== Rv2954c (Methyltransferase type 12 domain-containing protein), Mycobacterium tuberculosis [I6X5U4] ==

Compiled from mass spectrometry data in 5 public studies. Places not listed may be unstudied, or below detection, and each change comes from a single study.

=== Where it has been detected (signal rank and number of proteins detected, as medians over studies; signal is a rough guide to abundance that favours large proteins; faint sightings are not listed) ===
cultured cells — no. 1200 of 2500 (5 studies, 600 to 1700)

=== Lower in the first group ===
Mycobacterium tuberculosis H37Rv cultured in Middlebrook 7H9 broth; DETA/NO (6 h) vs untreated: 2.9× (n=3)
Mycobacterium tuberculosis H37Rv cultured in Middlebrook 7H9 broth; DETA/NO (20 h) vs untreated: 4.5× (n=3)